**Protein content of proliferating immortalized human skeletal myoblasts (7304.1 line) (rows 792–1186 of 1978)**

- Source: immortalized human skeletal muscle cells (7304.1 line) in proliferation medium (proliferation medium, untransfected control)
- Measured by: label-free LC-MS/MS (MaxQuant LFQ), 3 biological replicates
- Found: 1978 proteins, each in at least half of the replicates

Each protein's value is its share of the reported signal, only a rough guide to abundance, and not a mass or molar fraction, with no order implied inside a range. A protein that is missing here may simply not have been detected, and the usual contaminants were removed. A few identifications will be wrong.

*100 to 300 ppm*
- ABCF1
- ASPH
- ATP5PB
- BAX
- CARM1
- CELF2
- COL3A1
- COL5A1
- COPS2
- CORO7
- CTNND1
- CUTA
- DDAH2
- EIF3K
- ETFB
- GALNT2
- HNRNPAB
- IKBIP
- ITGB5
- LAMP1
- MCM3
- MCM5
- MCM6
- MRPL12
- MYDGF
- NAGK
- NUDC
- NUP93
- PABPC4
- PAFAH1B1
- PFDN2
- PICALM
- PLOD3
- PRPF8
- PRPS2
- PSMB4
- PSME3
- RPL36A
- RPS12
- RPS28
- SAE1
- SEC24C
- SF1
- SNRPD3
- SNRPN/SNRPB
- SRRT
- TFG
- TUBA4A
- UBQLN1

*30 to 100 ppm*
- ABHD14B
- ACAT2
- ACO1
- ACOT2/ACOT1
- ACOT9
- ACOX1
- ACP1
- ADD1
- ADK
- ADSS2
- AGFG1
- AHSA1
- AIFM1
- AIMP2
- AK3
- AKAP12
- ALCAM
- ALYREF
- ANLN
- ANP32E
- ANPEP
- ANXA4
- ANXA7
- AP1B1
- AP1G1
- AP1M1
- AP2A1
- AP3M1
- APEH
- API5
- ARF6
- ATP1B3
- ATP5MG
- ATP5PD
- ATP6V1A
- BAG2
- BASP1
- BLMH
- BTF3L4
- C1QBP
- CALM3/CALM2/CALM1
- CAPRIN1
- CARHSP1
- CAT
- CBR1
- CBX3
- CCDC124
- CCDC47
- CD59
- CHMP4B
- CKB
- CNPY2
- COMT
- COPE
- COPS3
- COPS6
- COPS8
- COX5A
- COX6B1
- CPNE3
- CPPED1
- CPSF6
- CRTAP
- CSNK2A1/CSNK2A3
- CTPS1
- CTSA
- CUL3
- CUL4B
- CYB5B
- CYRIB
- DCPS
- DDX1
- DDX19A/DDX19B
- DDX46
- DNAJA2
- DNAJC10
- DNAJC8
- DPM1
- DPP9
- DRG1
- DTYMK
- DUT
- DYNC1LI1
- ECI1
- EDC4
- EDF1
- EEA1
- EFTUD2
- EHD4
- EIF3H
- EIF4A2
- ELAVL1
- ENO2
- ERH
- ERLIN2
- ERP44
- ESYT2
- FAM120A
- FARSA
- FBL
- FDPS
- FEN1
- FERMT3
- FHL1
- FKBP4
- FTL
- FUBP3
- FUS
- FXR1
- G3BP2
- GAA
- GALK1
- GATD3
- GBF1
- GBP1
- GDI1
- GET3
- GGH
- GIT2
- GLB1
- GLIPR2
- GLRX3
- GLUL
- GMFB
- GNB1
- GNG12
- GNS
- GPS1
- GPX8
- GSDME
- GSS
- GSTK1
- H1-10
- HAT1
- HCFC1
- HERC4
- HEXB
- HIBADH
- HINT2
- HLA-A/HLA-H
- HMOX2
- HNRNPA0
- HNRNPR
- HPRT1
- HSD17B12
- IARS2
- IGF2BP2
- INF2
- IPO9
- IST1
- ITGA3
- ITGA5
- JPT2
- JSRP1
- KANK2
- KCTD12
- KHDRBS1
- KPNA3
- LAMC1
- LARP1
- LMCD1
- LONP1
- LPP
- LSM2
- LSM4
- LSM6
- LUC7L2
- MAGED2
- MAN2A1
- MAT2B
- MCMBP
- MCTS1
- ME2
- MOB1A
- MOGS
- MTDH
- MTHFD1L
- MXRA7
- MYH3
- NAA10
- NAA50
- NAE1
- NAPA
- NCAM1
- NCBP1
- NCLN
- NDRG1
- NMT1
- NOMO1/NOMO3
- NRBP1
- NSUN2
- NUP205
- NUP214
- OGDH
- OSBP
- OTUB1
- OXCT1
- OXSR1
- P3H1
- PAFAH1B3
- PAPSS1
- PARP1
- PC
- PCK2
- PCYOX1
- PDCD4
- PDHB
- PDLIM1
- PDXK
- PGM2
- PGM3
- PGRMC1
- PHGDH
- PIN1
- PITRM1
- PLD3
- PNP
- POLR2B
- PPFIBP1
- PPM1F
- PPM1G
- PPME1
- PPP1CA
- PPP1R12A
- PPP1R14B
- PPP2R2A
- PPP2R5D
- PPP6C
- PRKAR1A
- PRMT5
- PRPF40A
- PRRC1
- PSMD9
- PSPH
- PTK7
- PTPA
- PTPN11
- PTPN12
- PXDN
- PYCR1
- RAB18
- RAB8A
- RAI14
- RANBP2
- RANGAP1
- RAPH1
- RASA1
- RBM12
- RBM3
- RBM39
- RDH11
- REXO2
- RNPEP
- ROCK2
- RPA1
- RPL30
- RPL36
- RPS27L
- RPS29
- RRAS
- RRAS2
- RSL1D1
- RTRAF
- S100A16
- SACM1L
- SARNP
- SCCPDH
- SCFD1
- SDHA
- SEC13
- SEC23IP
- SEC61A1
- SEC63
- SEPHS1
- SF3A1
- SF3A3
- SF3B1
- SF3B2
- SH3GLB1
- SLC16A3
- SLIRP
- SMAP
- SMS
- SNRPA1
- SNRPD2
- SNRPE
- SNX1
- SNX3
- SNX6
- SORT1
- SPATS2L
- SRI
- SRP14
- SRP54
- SRP68
- SRP72
- SRPRA
- SRRM2
- SRSF1
- SRSF6
- STAT3
- STK24
- SUCLA2
- SUCLG1
- SUCLG2
- SUGT1
- SUMF2
- SUMO2/SUMO4/SUMO3
- TBCB
- TBCD
- TBL2
- TCEAL3/TCEAL5
- TERT
- THOP1
- TJP1
- TMED9
- TMEM109
- TMEM263
- TMPO
- TMX1
- TMX3
- TP53I3
- TSG101
- U2AF1
- UAP1
- UBA6
- UBE2D2
- UBE2M
- UBQLN2
- UBR4
- UCHL3
- UFL1
- UFM1
- UQCRC1
- UQCRC2
- USP7
- VAMP5
- VBP1
- VPS26A
- VPS4B
- VTA1
- XPOT
- YBX3
- YTHDF3
- ZC3HAV1L
- ZNF207